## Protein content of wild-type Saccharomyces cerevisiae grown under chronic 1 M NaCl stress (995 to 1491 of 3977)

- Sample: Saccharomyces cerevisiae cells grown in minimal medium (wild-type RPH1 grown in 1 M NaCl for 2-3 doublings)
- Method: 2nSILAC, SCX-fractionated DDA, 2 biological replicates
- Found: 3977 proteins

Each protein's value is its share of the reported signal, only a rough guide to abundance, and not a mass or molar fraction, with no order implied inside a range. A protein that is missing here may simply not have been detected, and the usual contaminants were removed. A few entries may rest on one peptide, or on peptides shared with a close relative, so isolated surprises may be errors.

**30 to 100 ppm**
Gene	Name
AAP1	Alanine/arginine aminopeptidase
ABF1	ARS-binding factor 1
ACF4	Assembly-complementing factor 4
ACP1	Acyl carrier protein, mitochondrial
ADE1	Phosphoribosylaminoimidazole-succinocarboxamide synthase
ADE2	Phosphoribosylaminoimidazole carboxylase
ADE4	Amidophosphoribosyltransferase
ADP1	Probable ATP-dependent permease
AHA1	Hsp90 co-chaperone AHA1
AIM45	Probable electron transfer flavoprotein subunit alpha, mitochondrial
AIM9	Altered inheritance of mitochondria protein 9, mitochondrial
AKL1	Serine/threonine-protein kinase AKL1
ALB1	Ribosome biogenesis protein ALB1
ALO1	D-arabinono-1,4-lactone oxidase
AMS1	Alpha-mannosidase
APE4	Aspartyl aminopeptidase 4
APT1	Adenine phosphoribosyltransferase 1
ARC18	Actin-related protein 2/3 complex subunit 3
ARC35	Actin-related protein 2/3 complex subunit 2
ARC40	Actin-related protein 2/3 complex subunit 1
ARG5,6	Protein ARG5,6, mitochondrial
ARO7	Chorismate mutase
ARP8	Actin-like protein ARP8
ATP15	ATP synthase subunit epsilon, mitochondrial
ATP17	ATP synthase subunit f, mitochondrial
ATP7	ATP synthase subunit d, mitochondrial
BEM2	GTPase-activating protein BEM2/IPL2
BNA1	3-hydroxyanthranilate 3,4-dioxygenase
BOL1	BolA-like protein 1
BRR2	Pre-mRNA-splicing helicase BRR2
BUD14	Bud site selection protein 14
BUD20	Bud site selection protein 20
BUD32	EKC/KEOPS complex subunit BUD32
BUL1	Ubiquitin ligase-binding protein BUL1
CAP1	F-actin-capping protein subunit alpha
CAP2	F-actin-capping protein subunit beta
CBF1	Centromere-binding protein 1
CBP3	Protein CBP3, mitochondrial
CCA1	CCA tRNA nucleotidyltransferase, mitochondrial
CCP1	Cytochrome c peroxidase, mitochondrial
CCR4	CCR4-Not complex 3'-5'-exoribonuclease subunit Ccr4
CCS1	Superoxide dismutase 1 copper chaperone
CDC14	Tyrosine-protein phosphatase CDC14
CDC28	Cyclin-dependent kinase 1
CDC3	Cell division control protein 3
CDC37	Hsp90 co-chaperone Cdc37
CDC39	General negative regulator of transcription subunit 1
CDC42	Cell division control protein 42
CDC55	Protein phosphatase PP2A regulatory subunit B
CDS1	Phosphatidate cytidylyltransferase
CEX1	Cytoplasmic export protein 1
CIC1	Proteasome-interacting protein CIC1
CKB1	Casein kinase II subunit beta
CMD1	Calmodulin
COT1	Vacuolar zinc transporter COT1
COX6	Cytochrome c oxidase subunit 6, mitochondrial
CPR5	Peptidyl-prolyl cis-trans isomerase D
CRM1	Exportin-1
CRP1	Cruciform DNA-recognizing protein 1
CTR86	Ataxin-10 homolog
CUE5	Ubiquitin-binding protein CUE5
CWC21	Pre-mRNA-splicing factor CWC21
CWP1	Cell wall protein CWP1
CYM1	Presequence protease, mitochondrial
DBP3	ATP-dependent RNA helicase DBP3
DCP2	m7GpppN-mRNA hydrolase
DJP1	DnaJ-like protein 1
DOT6	Transcriptional regulatory protein DOT6
DSK2	Ubiquitin domain-containing protein DSK2
ECT1	Ethanolamine-phosphate cytidylyltransferase
EFM5	Protein-lysine N-methyltransferase EFM5
EMG1	Ribosomal RNA small subunit methyltransferase NEP1
ENT1	Epsin-1
ENT2	Epsin-2
EPL1	Enhancer of polycomb-like protein 1
ERG5	C-22 sterol desaturase ERG5
ERG9	Squalene synthase ERG9
ERV46	ER-derived vesicles protein ERV46
ESS1	Peptidyl-prolyl cis-trans isomerase ESS1
ETR1	Enoyl-[acyl-carrier-protein] reductase, mitochondrial
EUG1	Protein disulfide-isomerase EUG1
FIP1	Pre-mRNA polyadenylation factor FIP1
FLC1	Flavin carrier protein 1
FMP52	Protein FMP52, mitochondrial
FPR1	FK506-binding protein 1
FRA1	Putative Xaa-Pro aminopeptidase FRA1
GAS5	1,3-beta-glucanosyltransferase GAS5
GAT1	Transcriptional regulatory protein GAT1
GCD14	tRNA (adenine(58)-N(1))-methyltransferase catalytic subunit TRM61
GCD6	Translation initiation factor eIF2B subunit epsilon
GCV1	Aminomethyltransferase, mitochondrial
GDH2	NAD-specific glutamate dehydrogenase
GET3	ATPase GET3
GET4	Golgi to ER traffic protein 4
GGA1	ADP-ribosylation factor-binding protein GGA1
GIM3	Prefoldin subunit 4
GIM5	Prefoldin subunit 5
GLC8	Protein GLC8
GLO2	Hydroxyacylglutathione hydrolase, cytoplasmic isozyme
GNP1	High-affinity glutamine permease
GPX2	Glutathione peroxidase-like peroxiredoxin 2
GRX1	Glutaredoxin-1
GSF2	Glucose-signaling factor 2
GTT1	Glutathione S-transferase 1
GUT2	Glycerol-3-phosphate dehydrogenase, mitochondrial
HAM1	Inosine triphosphate pyrophosphatase
HAS1	ATP-dependent RNA helicase HAS1
HCH1	Hsp90 co-chaperone HCH1
HEK2	Heterogeneous nuclear rnp K-like protein 2
HEL2	E3 ubiquitin-protein ligase HEL2
HEM2	Delta-aminolevulinic acid dehydratase
HGH1	Protein HGH1
HIS5	Histidinol-phosphate aminotransferase
HIS6	1-(5-phosphoribosyl)-5-[(5-phosphoribosylamino)methylideneamino] imidazole-4-carboxamide isomerase
HMT1	Protein arginine N-methyltransferase 1
HNT1	Adenosine 5'-monophosphoramidase HNT1
HPT1	Hypoxanthine-guanine phosphoribosyltransferase
HRP1	Nuclear polyadenylated RNA-binding protein 4
HRR25	Casein kinase I homolog HRR25
HSF1	Heat shock transcription factor
HXT1	Low-affinity glucose transporter HXT1
HYR1	Glutathione peroxidase-like peroxiredoxin HYR1
ICP55	Intermediate cleaving peptidase 55
IKI3	Elongator complex protein 1
IMD4	Inosine-5'-monophosphate dehydrogenase 4
IMG2	Large ribosomal subunit protein mL49
IMH1	Golgin IMH1
ISN1	IMP-specific 5'-nucleotidase 1
ISW1	ISWI chromatin-remodeling complex ATPase ISW1
KAP95	Importin subunit beta-1
KRE2	Glycolipid 2-alpha-mannosyltransferase
KRE6	Beta-glucan synthesis-associated protein KRE6
KTR1	Alpha-1,2 mannosyltransferase KTR1
LAP3	Cysteine proteinase 1, mitochondrial
LCB1	Serine palmitoyltransferase 1
LHP1	La protein homolog
LSC2	Succinate--CoA ligase [ADP-forming] subunit beta, mitochondrial
LSM4	LSM complex subunit LSM4
LYP1	Lysine-specific permease
LYS21	Homocitrate synthase, mitochondrial
LYS4	Homoaconitase, mitochondrial
MAK11	Protein MAK11
MAP2	Methionine aminopeptidase 2
MDM20	N-terminal acetyltransferase B complex subunit MDM20
MDM38	Mitochondrial distribution and morphology protein 38
MDN1	Midasin
MDY2	Ubiquitin-like protein MDY2
MGE1	GrpE protein homolog, mitochondrial
MGS1	DNA-dependent ATPase MGS1
MHO1	MEMO1 family protein MHO1
MIX17	Mitochondrial intermembrane space cysteine motif-containing protein MIX17
MLC1	Myosin light chain 1
MMS1	E3 ubiquitin-protein ligase linker protein MMS1
MMS2	Ubiquitin-conjugating enzyme variant MMS2
MNN2	Alpha-1,2-mannosyltransferase MNN2
MNP1	Large ribosomal subunit protein bL12m
MRD1	Multiple RNA-binding domain-containing protein 1
MRE11	Double-strand break repair protein MRE11
MRN1	RNA-binding protein MRN1
MRP1	Small ribosomal subunit protein mS43
MRP13	Small ribosomal subunit protein mS27
MRPL19	Large ribosomal subunit protein uL11m
MRPL36	Large ribosomal subunit protein bL31m
MRPL9	Large ribosomal subunit protein uL3m
MRPS17	Small ribosomal subunit protein uS17m
MRPS18	Small ribosomal subunit protein uS11m
MRPS8	Small ribosomal subunit protein uS8m
MRT4	Ribosome assembly factor MRT4
MSC3	Meiotic sister-chromatid recombination protein 3
MSS51	Protein MSS51, mitochondrial
MTC1	Maintenance of telomere capping protein 1
MTR4	ATP-dependent RNA helicase DOB1
MUK1	Protein MUK1
MYO1	Myosin-1
MYO2	Myosin-2
NAB3	Nuclear polyadenylated RNA-binding protein 3
NAN1	NET1-associated nuclear protein 1
NAP1	Nucleosome assembly protein
NAS6	Probable 26S proteasome regulatory subunit p28
NCB2	Negative cofactor 2 complex subunit beta
NCE102	Non-classical export protein 2
NCR1	NPC intracellular sterol transporter 1-related protein 1
NDI1	Rotenone-insensitive NADH-ubiquinone oxidoreductase, mitochondrial
NFU1	NifU-like protein, mitochondrial
NGL2	RNA exonuclease NGL2
NGR1	Negative growth regulatory protein NGR1
NHP6A	Non-histone chromosomal protein 6A
NHP6B	Non-histone chromosomal protein 6B
NIF3	NGG1-interacting factor 3
NIT3	Omega-amidase NIT3
NMA1	Nicotinamide/nicotinic acid mononucleotide adenylyltransferase 1
NMA111	Pro-apoptotic serine protease NMA111
NMT1	Glycylpeptide N-tetradecanoyltransferase
NNR2	ATP-dependent (S)-NAD(P)H-hydrate dehydratase
NOG2	Nucleolar GTP-binding protein 2
NOP12	Nucleolar protein 12
NOP2	25S rRNA (cytosine(2870)-C(5))-methyltransferase
NOP4	Nucleolar protein 4
NOP6	Nucleolar protein 6
NOP7	Pescadillo homolog
NOT3	General negative regulator of transcription subunit 3
NPT1	Nicotinate phosphoribosyltransferase
NRD1	Protein NRD1
NTE1	Lysophospholipase NTE1
NTF2	Nuclear transport factor 2
NUG1	Nuclear GTP-binding protein NUG1
NUP100	Nucleoporin NUP100/NSP100
NUP145	Nucleoporin NUP145
NUP159	Nucleoporin NUP159
NUP170	Nucleoporin NUP170
NUP49	Nucleoporin NUP49/NSP49
NUT1	Mediator of RNA polymerase II transcription subunit 5
NVJ2	Nucleus-vacuole junction protein 2
OLE1	Acyl-CoA desaturase 1
OSM1	Fumarate reductase 2
PAF1	RNA polymerase II-associated protein 1
PAI3	Protease A inhibitor 3
PAN5	2-dehydropantoate 2-reductase
PAN6	Pantoate--beta-alanine ligase
PBP2	PAB1-binding protein 2
PBS2	MAP kinase kinase PBS2
PCM1	Phosphoacetylglucosamine mutase
PCS60	Oxalate--CoA ligase
PDX3	Pyridoxamine 5'-phosphate oxidase
PET10	Protein PET10
PFK26	6-phosphofructo-2-kinase 1
PHO91	Low-affinity phosphate transporter PHO91
PIK1	Phosphatidylinositol 4-kinase PIK1
PMR1	Calcium-transporting ATPase 1
PMU1	Probable phosphoglycerate mutase PMU1
POL30	Proliferating cell nuclear antigen
POS5	NADH kinase POS5, mitochondrial
PPT1	Serine/threonine-protein phosphatase T
PRE1	Proteasome subunit beta type-4
PRE2	Proteasome subunit beta type-5
PRE3	Proteasome subunit beta type-1
PRO1	Glutamate 5-kinase
PRS1	Ribose-phosphate pyrophosphokinase 1
PRS4	Ribose-phosphate pyrophosphokinase 4
PRS5	Ribose-phosphate pyrophosphokinase 5
PSD1	Phosphatidylserine decarboxylase proenzyme 1, mitochondrial
PSG1	PMA1 stabilization in the Golgi protein 1
PSH1	RING finger protein PSH1
PTC2	Protein phosphatase 2C homolog 2
PTC3	Protein phosphatase 2C homolog 3
PUB1	Nuclear and cytoplasmic polyadenylated RNA-binding protein PUB1
PUF4	Pumilio homology domain family member 4
PUF6	Pumilio homology domain family member 6
PUP1	Proteasome subunit beta type-2
PUP3	Proteasome subunit beta type-3
PWP1	Periodic tryptophan protein 1
QNS1	Glutamine-dependent NAD(+) synthetase
QRI1	UDP-N-acetylglucosamine pyrophosphorylase
RAD23	UV excision repair protein RAD23
RAD53	Serine/threonine-protein kinase RAD53
RAI1	Decapping nuclease RAI1
RAP1	DNA-binding protein RAP1
RBL2	Tubulin-specific chaperone A
RCL1	rRNA processing protein RCL1
RDI1	Rho GDP-dissociation inhibitor
RET3	Coatomer subunit zeta
RFS1	Protein RFS1
RHO5	GTP-binding protein RHO5
RIA1	Ribosome assembly protein 1
RIB4	6,7-dimethyl-8-ribityllumazine synthase
RKI1	Ribose-5-phosphate isomerase
RPA49	DNA-directed RNA polymerase I subunit RPA49
RPB8	DNA-directed RNA polymerases I, II, and III subunit RPABC3
RPC10	DNA-directed RNA polymerases I, II, and III subunit RPABC4
RPC19	DNA-directed RNA polymerases I and III subunit RPAC2
RPL24A	Large ribosomal subunit protein eL24A
RPL7B	Large ribosomal subunit protein uL30B
RPN10	26S proteasome regulatory subunit RPN10
RPN12	26S proteasome regulatory subunit RPN12
RPN3	26S proteasome regulatory subunit RPN3
RPN5	26S proteasome regulatory subunit RPN5
RPN6	26S proteasome regulatory subunit RPN6
RPN7	26S proteasome regulatory subunit RPN7
RPO26	DNA-directed RNA polymerases I, II, and III subunit RPABC2
RPS21A	Small ribosomal subunit protein eS21A
RPS7B	Small ribosomal subunit protein eS7B
RPS9A	Small ribosomal subunit protein uS4A
RQT4	RQC trigger complex subunit RQT4
RRB1	Ribosome assembly protein RRB1
RRP3	ATP-dependent rRNA helicase RRP3
RRP43	Exosome complex component RRP43
RSC8	Chromatin structure-remodeling complex protein RSC8
RTF1	RNA polymerase-associated protein RTF1
RTG2	Retrograde regulation protein 2
RTR1	RNA polymerase II subunit B1 CTD phosphatase RTR1
SBA1	Co-chaperone protein SBA1
SCT1	Glycerol-3-phosphate O-acyltransferase 1
SCW4	Probable family 17 glucosidase SCW4
SDT1	Suppressor of disruption of TFIIS
SEC17	Alpha-soluble NSF attachment protein
SEC18	Vesicular-fusion protein SEC18
SEC4	Ras-related protein SEC4
SEC65	Signal recognition particle subunit SEC65
SED4	Putative guanine nucleotide-exchange factor SED4
SFB3	SED5-binding protein 3
SHB17	Sedoheptulose 1,7-bisphosphatase
SKI8	Antiviral protein SKI8
SLC1	1-acyl-sn-glycerol-3-phosphate acyltransferase
SLT2	Mitogen-activated protein kinase SLT2/MPK1
SMC3	Structural maintenance of chromosomes protein 3
SMI1	Cell wall assembly regulator SMI1
SNF7	Vacuolar-sorting protein SNF7
SNQ2	Protein SNQ2
SNU13	13 kDa ribonucleoprotein-associated protein
SNX3	Sorting nexin-3
SOD2	Superoxide dismutase [Mn], mitochondrial
SOL3	6-phosphogluconolactonase 3
SRM1	Guanine nucleotide exchange factor SRM1
SRP14	Signal recognition particle subunit SRP14
SRP54	Signal recognition particle subunit SRP54
SSA4	Heat shock protein SSA4
SSB2	Ribosome-associated molecular chaperone SSB2
SSM4	ERAD-associated E3 ubiquitin-protein ligase DOA10
SSO2	Protein SSO2
SSS1	Protein transport protein SSS1
STE20	Serine/threonine-protein kinase STE20
SUI1	Eukaryotic translation initiation factor eIF-1
SUI3	Eukaryotic translation initiation factor 2 subunit beta
TAD1	tRNA-specific adenosine deaminase 1
TAF4	Transcription initiation factor TFIID subunit 4
TAN1	tRNA acetyltransferase TAN1
TDA1	Serine/threonine-protein kinase TDA1
TDP1	Tyrosyl-DNA phosphodiesterase 1
THR1	Homoserine kinase
TIF35	Eukaryotic translation initiation factor 3 subunit G
TIF4632	Eukaryotic initiation factor 4F subunit p130
TIF6	Eukaryotic translation initiation factor 6
TIM44	Mitochondrial import inner membrane translocase subunit TIM44
TIM50	Mitochondrial import inner membrane translocase subunit TIM50
TMA16	Translation machinery-associated protein 16
TMA17	Translation machinery-associated protein 17
TMA20	Translation machinery-associated protein 20
TMA22	Translation machinery-associated protein 22
TMA7	Translation machinery-associated protein 7
TMT1	Trans-aconitate 3-methyltransferase
TOM22	Mitochondrial import receptor subunit TOM22
TOM40	Mitochondrial import receptor subunit TOM40
TPM2	Tropomyosin-2
TPS3	Trehalose synthase complex regulatory subunit TPS3
TRM5	tRNA (guanine(37)-N(1))-methyltransferase
TRZ1	Ribonuclease Z
TVP18	Golgi apparatus membrane protein TVP18
TY1B-OL	Transposon Ty1-OL Gag-Pol polyprotein
TY2A-DR3	Transposon Ty2-DR3 Gag polyprotein
UBC13	Ubiquitin-conjugating enzyme E2 13
UBP15	Ubiquitin carboxyl-terminal hydrolase 15
UME1	Transcriptional regulatory protein UME1
URA4	Dihydroorotase
URA6	Uridylate kinase
URA8	CTP synthase 2
USO1	Intracellular protein transport protein USO1
UTP20	U3 small nucleolar RNA-associated protein 20
UTP4	U3 small nucleolar RNA-associated protein 4
UTP8	U3 small nucleolar RNA-associated protein 8
VMA6	V-type proton ATPase subunit d
VNX1	Low affinity vacuolar monovalent cation/H(+) antiporter
VPH1	V-type proton ATPase subunit a, vacuolar isoform
VPS45	Vacuolar protein sorting-associated protein 45
VPS60	Vacuolar protein-sorting-associated protein 60
VSB1	Vacuolar basic amino acid transporter VSB1
VTC4	Vacuolar transporter chaperone complex subunit 4
WTM2	Transcriptional modulator WTM2
WWM1	WW domain-containing protein WWM1
YAR1	Ankyrin repeat-containing protein YAR1
YBL036C	Pyridoxal phosphate homeostasis protein
YBR056W	Uncharacterized glycosyl hydrolase YBR056W
YBT1	ATP-dependent bile acid permease
YCK1	Casein kinase I homolog 1
YCK2	Casein kinase I homolog 2
YCK3	Casein kinase I homolog 3
YEH1	Sterol esterase 1
YER010C	4-hydroxy-4-methyl-2-oxoglutarate aldolase
YET1	Endoplasmic reticulum transmembrane protein 1
YET3	Endoplasmic reticulum transmembrane protein 3
YGL242C	Ankyrin repeat-containing protein YGL242C
YGR111W	Uncharacterized protein YGR111W
YHI9	Uncharacterized isomerase YHI9
YIF1	Protein transport protein YIF1
YJL055W	LOG family protein YJL055W
YJL068C	S-formylglutathione hydrolase
YJL070C	Inactive deaminase YJL070C
YJU3	Monoglyceride lipase
YKE2	Prefoldin subunit 6
YKL023C-A	Uncharacterized protein YKL023C-A
YKL033W-A	Probable pseudouridine-5'-phosphatase YKL033W-A
YKT6	Synaptobrevin homolog YKT6
YME2	Mitochondrial escape protein 2
YML082W	Putative cystathionine gamma-synthase YML082W
YMR027W	Damage-control phosphatase YMR027W
YMR090W	UPF0659 protein YMR090W
YMR124W	Uncharacterized protein YMR124W
YMR178W	Uncharacterized protein YMR178W
YMR31	Alpha-ketoglutarate dehydrogenase subunit 4, mitochondrial
YNL011C	Uncharacterized protein YNL011C
YNR021W	UPF0674 endoplasmic reticulum membrane protein YNR021W
YOL098C	Uncharacterized protein YOL098C
YOR131C	Uncharacterized hydrolase YOR131C
YPK1	Serine/threonine-protein kinase YPK1
YPT31	GTP-binding protein YPT31/YPT8
YPT52	GTP-binding protein YPT52
YRA2	RNA annealing protein YRA2
YTA12	Mitochondrial inner membrane m-AAA protease component YTA12
YTM1	Ribosome biogenesis protein YTM1
ZRC1	Vacuolar zinc transporter ZRC1

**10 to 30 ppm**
Symbol	Description
AIM2	Protein AIM2
ALY2	Arrestin-related trafficking adapter 3
ASP1	L-asparaginase 1
ATG42	Vacuolar serine-type carboxypeptidase ATG42
BIO2	Biotin synthase, mitochondrial
BRO1	Vacuolar-sorting protein BRO1
CDC34	Ubiquitin-conjugating enzyme E2-34 kDa
CMK2	Calcium/calmodulin-dependent protein kinase II
CTI6	Histone deacetylase complex subunit CTI6
CTS1	Endochitinase
DBP9	ATP-dependent RNA helicase DBP9
DFM1	DER1-like family member protein 1
DUF1	DUB-associated factor 1
DUR1,2	Urea amidolyase
ELP4	Elongator complex protein 4
ERG1	Squalene epoxidase ERG1
ERG11	Lanosterol 14-alpha demethylase CYP51
ERG2	C-8 sterol isomerase ERG2
ERG4	Delta(24(24(1)))-sterol reductase ERG4
ERG8	Phosphomevalonate kinase
FMP27	Protein FMP27, mitochondrial
GCD1	Translation initiation factor eIF2B subunit gamma
GCN5	Histone acetyltransferase GCN5
GLC3	1,4-alpha-glucan-branching enzyme
HEM3	Porphobilinogen deaminase
HHO1	Histone H1
HRK1	Serine/threonine-protein kinase HRK1
IES2	Ino eighty subunit 2
INP53	Polyphosphatidylinositol phosphatase INP53
KEL1	Kelch repeat-containing protein 1
KGD2	Dihydrolipoyllysine-residue succinyltransferase component of 2-oxoglutarate dehydrogenase complex, mitochondrial
LEC1	PX domain-containing protein LEC1
MAK21	Ribosome biogenesis protein MAK21
MIA40	Mitochondrial intermembrane space import and assembly protein 40
MKC7	Aspartic proteinase MKC7
MNN11	Probable alpha-1,6-mannosyltransferase MNN11
MNN9	Mannan polymerase complexes subunit MNN9
MPP10	U3 small nucleolar RNA-associated protein MPP10
MRPL13	Large ribosomal subunit protein mL50
MRPL7	Large ribosomal subunit protein uL5m
MYO3	Myosin-3
NPA3	GPN-loop GTPase 1
NPL6	Chromatin structure-remodeling complex subunit RSC7
NUP57	Nucleoporin NUP57
OSH7	Oxysterol-binding protein homolog 7
PCL6	PHO85 cyclin-6
PHA2	Probable prephenate dehydratase
POM33	Pore membrane protein of 33 kDa
PRM15	Phosphoribomutase
PUS4	tRNA pseudouridine synthase 4
RCK2	Serine/threonine-protein kinase RCK2
RFA2	Replication factor A protein 2
RIB5	Riboflavin synthase
RLP24	Ribosome biogenesis protein RLP24
RPL36A	Large ribosomal subunit protein eL36A
RPN13	26S proteasome regulatory subunit RPN13
RPP1A	Large ribosomal subunit protein P1A
RQC2	Ribosome quality control complex subunit 2
RSA4	Ribosome assembly protein 4
RTK1	Probable serine/threonine-protein kinase RTK1
SAR1	Small COPII coat GTPase SAR1
SCD6	Protein SCD6
SEC12	Guanine nucleotide-exchange factor SEC12
SEC66	Translocation protein SEC66
SET3	SET domain-containing protein 3
SEY1	Protein SEY1
SHS1	Seventh homolog of septin 1
SML1	Ribonucleotide reductase inhibitor protein SML1
SMM1	tRNA-dihydrouridine(20) synthase [NAD(P)+]
SPN1	Transcription factor SPN1
TFG1	Transcription initiation factor IIF subunit alpha
TFG2	Transcription initiation factor IIF subunit beta
TOD6	Transcriptional regulatory protein TOD6
TOM71	Protein TOM71
TRL1	tRNA ligase
TRS33	Trafficking protein particle complex subunit 33
TSR1	Ribosome biogenesis protein TSR1
TY1B-NL1	Transposon Ty1-NL1 Gag-Pol polyprotein
UTP22	U3 small nucleolar RNA-associated protein 22
VAC8	Vacuolar protein 8
VPS74	Vacuolar protein sorting-associated protein 74
XKS1	Xylulose kinase
YBR126W-A	Uncharacterized protein YBR126W-A
YBR238C	RNA-binding protein RMD9-like, mitochondrial
YLR460C	Uncharacterized protein YLR460C
YMR074C	Uncharacterized protein YMR074C
YNL165W	Uncharacterized protein YNL165W
YNR034W-A	Uncharacterized protein YNR034W-A